## Short-term proteome response of human pancreatic cancer cells to the ZBTB11 degrader JWJ-01-306

Human pancreatic ductal adenocarcinoma cells were treated for 5 hours with JWJ-01-306 or DMSO vehicle. JWJ-01-306 is a molecular glue degrader designed to eliminate ZBTB11, a zinc finger transcription factor that drives nuclear expression of mitoribosome and electron transport chain components. A short treatment like this reveals which proteins the compound degrades directly, before downstream transcriptional effects build up.

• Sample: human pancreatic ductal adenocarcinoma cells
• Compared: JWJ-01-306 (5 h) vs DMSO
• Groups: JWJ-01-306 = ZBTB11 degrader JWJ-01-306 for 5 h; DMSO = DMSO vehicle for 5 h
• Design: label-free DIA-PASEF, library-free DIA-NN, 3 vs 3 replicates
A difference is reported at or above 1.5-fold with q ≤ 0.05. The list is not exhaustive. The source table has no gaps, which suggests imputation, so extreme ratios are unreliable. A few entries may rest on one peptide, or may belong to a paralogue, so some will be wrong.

Of 7809 proteins compared, none was higher and 2 lower in “JWJ-01-306” than in “DMSO”.

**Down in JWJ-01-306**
• ZBTB11 – Zinc finger and BTB domain-containing protein 11  3.3×, 3/3 agree, q=0.04
• ZFP91 – E3 ubiquitin-protein ligase ZFP91  2.9×, 3/3 agree, q=0.04

Very few proteins change, and ZBTB11 is among the most reduced, consistent with selective degradation. ZFP91 also falls; it is a known neosubstrate of cereblon-recruiting molecular glues, so it may be an off-target of the compound.